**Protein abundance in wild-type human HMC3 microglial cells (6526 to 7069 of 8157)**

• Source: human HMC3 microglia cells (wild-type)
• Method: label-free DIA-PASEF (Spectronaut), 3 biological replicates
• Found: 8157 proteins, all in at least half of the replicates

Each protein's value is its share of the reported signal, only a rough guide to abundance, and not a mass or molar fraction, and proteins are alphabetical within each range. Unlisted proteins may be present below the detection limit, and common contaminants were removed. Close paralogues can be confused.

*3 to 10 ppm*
• A0A494C100, DNA helicase
• A8K5I9, cDNA FLJ77289, highly similar to Homo sapiens zinc finger, SWIM domain containing 1 (ZSWIM1), mRNA
• ABHD4
• ABI3
• ACAD11
• ADCK5
• ADCY9
• AGGF1
• AGO3
• AHNAK2
• AIRIM
• ALKBH7
• ANKRD9
• ANTXR1
• AP4S1
• AP5M1
• APBB2
• APOE
• ARHGAP19
• ARHGAP39
• ARHGEF39
• ARID3A
• ARL13B
• ARL14EP
• ARL5A
• ARMCX4
• ARSB
• ASAP2
• ATAD2B
• ATF6
• ATP2A3
• AUH
• B3GLCT
• B4DVK5, DNA replication licensing factor MCM5
• B4E0H6, cDNA FLJ52584, highly similar to Heat shock 70 kDa protein 4
• B4GALT7
• B7Z1E8, cDNA FLJ56847, highly similar to Segment polarity protein dishevelled homologDVL-1
• BANP
• BCOR-RARA
• BCORL1
• BICD1
• BLOC1S3
• BNC1
• BORCS7
• BRCA2
• BRD1
• BRMS1
• BTBD10
• C3
• C4orf46
• C6orf47
• CADM1
• CADM4
• CASC5
• CASP8AP2
• CBFA2T2
• CBX2
• CCDC102A
• CCDC71
• CCDC71L
• CCDC85B
• CCND3
• CCNF
• CCNL2
• CDC26
• CDCA7
• CDIN1
• CDKN1B
• CEBPD
• CENPS
• CENPT
• CEP135
• CEP76
• CERK
• CERS6
• CFAP410
• CFAP97
• CHCHD1
• CHFR
• CHMP1B
• CHMP2A
• CHN1
• CHTF8
• CIBAR1
• CINP
• CLASRP
• COA1
• COP1
• COQ5
• COX10
• COX19
• CPEB4
• CPM
• CPNE7
• CRABP2
• CRELD1
• CRTC3
• CSGALNACT2
• CTDSP1
• CTF1
• CTNNBIP1
• CTSV
• CUEDC2
• CYP2S1
• CYTH2
• DAB2IP
• DALRD3
• DEPDC1B
• DESI2
• DFFB
• DGAT1
• DGKE
• DGKQ
• DGKZ
• DGLUCY
• DHRS1
• DIS3L
• DKFZp686E18167
• DOCK6
• DONSON
• DOPEY1
• DPY19L1
• DSTYK
• DUSP14
• DUSP19
• DUSP9
• E2F6
• EFNB1
• ELK1
• ENTPD6
• ERG28
• ERGIC2
• ERICH1
• ESRRA
• ETNK2
• EVA1A
• FAM120C
• FAM171A2
• FAM193A
• FAM210A
• FAM222B
• FAM76A
• FAM8A1
• FANCE
• FBF1
• FBXL19
• FBXO9
• FDX2
• FEM1B
• FGD4
• FGFR1
• FGGY
• FLJ20643
• FOXJ3
• FOXM1
• FOXO3
• FSTL3
• FUT8
• FYTTD1
• FZD6
• G6PC3
• GALNS
• GAS2L1
• GAS7
• GBA2
• GDE1
• GDPD1
• GET1
• GFER
• GMEB1
• GNB1L
• GNG4
• GOLM2
• GPALPP1
• GPAM
• GPAT3
• GPATCH2L
• GPCPD1
• GPR107
• GPR108
• GPX1
• GRAMD1A
• GREB1L
• GTF2IRD1
• GTPBP3
• GUCD1
• HCFC2
• HERPUD2
• HEXIM2
• HIGD1A
• HIVEP1
• HMG20B
• HMGCR
• HMGXB3
• HOMER2
• HSD17B8
• HYKK
• ICE1
• IFT43
• IFT57
• INPP5A
• IP6K1
• IQSEC1
• ISG20
• ITFG2
• ITPK1
• ITPKA
• JADE3
• JAGN1
• JAK2
• KANK1
• KAT5
• KAT6A
• KBTBD7
• KCTD17
• KDM8
• KLHDC2
• KLHL20
• KLHL22
• KLHL7
• KMT2B
• KPNA5
• KSR1
• KXD1
• L3MBTL2
• LATS2
• LDOC1
• LENG9
• LETMD1
• LIX1L
• LNX2
• LOX
• LOXL3
• LRP8
• LTO1
• LY6K
• MAF1
• MAGI3
• MAN2B2
• MAPK12
• MAPK13
• MARCHF7
• MAST2
• MAX
• MBIP
• MBLAC2
• MED6
• MEF2D
• METTL21A
• MFAP3
• MIB1
• MICA
• MIEF1
• MINDY1
• MIOS
• MIS18A
• MITD1
• MKNK2
• MLPH
• MLXIP
• MLYCD
• MMAA
• MMP15
• MOB3C
• MOSPD1
• MRM2
• MRPL42
• MSRA
• MTERF1
• MTHFR
• MX1
• MYSM1
• NAB1
• NACAD
• NACC2
• NADK
• NAT9
• NATD1
• ND2
• ND4
• NDEL1
• NDUFB1
• NDUFC1
• NEIL2
• NEMP1
• NFYA
• NHSL2
• NOMO1
• NPAT
• NPR2
• NRBF2
• NRBP2
• NSUN3
• NT5C3A
• NUFIP1
• OMA1
• OSBPL5
• OTULINL
• P4HTM
• PABIR2
• PALB2
• PALD1
• PASK
• PCBD1
• PCDH1
• PDP2
• PDSS1
• PEAR1
• PEX10
• PEX5
• PGPEP1
• PHF20
• PHLDA2
• PIAS2
• PIEZO1
• PIGN
• PIK3C2B
• PIK3CB
• PIP5K1C
• PJA2
• PKD2
• PLAUR
• PLD1
• PLEKHG2
• PLGRKT
• PLK2
• POLD4
• POLR2K
• PPARD
• PPCS
• PPM1H
• PPP1R11
• PPP1R13B
• PPP1R14B
• PRDM2
• PRICKLE3
• PRMT6
• PROSER1
• PRPF18
• PRR14
• PRR5
• PRSS23
• PTCD2
• PTS
• PVR
• PWWP2A
• PWWP3A
• PXMP4
• Q14617, Interferon-inducible mRNA (cDNA 1-8)
• Q6ZMY0, cDNA FLJ16598 fis, clone TESTI4006473, weakly similar to ATP-dependent RNA helicase A
• R3HCC1
• RAB19
• RAB31
• RABL2A/RABL2B
• RAD17
• RAD54L2
• RANGRF
• RAP1A
• RASA4B/RASA4
• RAVER2
• RBIS
• RBKS
• RBM38
• RC3H1
• RCHY1
• REEP2
• REPIN1
• REPS2
• RFFL
• RHBDF2
• RMDN2
• RMI2
• RNF10
• RNF11
• RNF126
• RNF34
• RNF41
• RP9
• RPP25
• RPS6KC1
• RRAGB
• RTKN
• SAV1
• SCAI
• SCARF2
• SCD5
• SCIN
• SCLT1
• SDR39U1
• SEMA3C
• SENP7
• SERF2
• SESTD1
• SFR1
• SGO2
• SH3BP5L
• SH3D19
• SH3GL3
• SHARPIN
• SHB
• SHPRH
• SIPA1L1
• SIRT6
• SKA1
• SKI
• SLC19A1
• SLC23A2
• SLC25A19
• SLC25A35
• SLC25A44
• SLC36A4
• SLC4A2
• SLC9A1
• SLCO4A1
• SLF1
• SLF2
• SLFN5
• SMARCD3
• SNRNP27
• SNX14
• SNX15
• SNX19
• SNX29
• SNX7
• SOX13
• SPATA33
• SPHK1
• SRGN
• SRRD
• SS18L2
• SSBP3
• ST3GAL4
• STARD10
• STARD3
• STARD4
• STING1
• STOML1
• STX17
• STXBP5
• SULT1A3/SULT1A4
• SUSD5
• SUV39H1
• SYNE1
• TAB3
• TAF1A
• TAF5L
• TAF9B
• TARBP1
• TBC1D8B
• TCEAL1
• TCF19
• TCF3
• TDRP
• TEC
• TEDC1
• TEP1
• TFAP2A
• TFAP4
• TFPT
• THAP11
• TIFA
• TIMM21
• TIPIN
• TLE5
• TMED3
• TMEM120A
• TMEM128
• TMEM14C
• TMEM177
• TMEM222
• TMEM51
• TMLHE
• TMX4
• TNFAIP1
• TNKS2
• TNS2
• TOMM6
• TOR3A
• TPD52L1
• TRAF3
• TRAF3IP1
• TREX1
• TRIM39-RPP21
• TRMT13
• TRNAU1AP
• TSC22D1
• TSEN2
• TSPAN31
• TSPAN6
• TSR3
• TTC14
• TTC3
• TTC7A
• TTYH3
• TUBE1
• TXNDC16
• TYK2
• UBN2
• UCP2
• ULK3
• USB1
• USF1
• USP20
• USP37
• USP38
• UVRAG
• WASF1
• WASHC2C
• WDR19
• WDTC1
• WIPI1
• WLS
• WRAP73
• XXYLT1
• YIPF6
• ZBED1
• ZBTB10
• ZBTB20
• ZBTB33
• ZBTB40
• ZBTB8OS
• ZC3H8
• ZDHHC17
• ZEB1
• ZFAND1
• ZFAND2B
• ZFP64
• ZGRF1
• ZKSCAN1
• ZMYND11
• ZNF131
• ZNF189
• ZNF22
• ZNF277
• ZNF330
• ZNF414
• ZNF574
• ZNF579
• ZNF618
• ZNF668
• ZNF768
• ZNF787
• ZRANB3
• ZSCAN18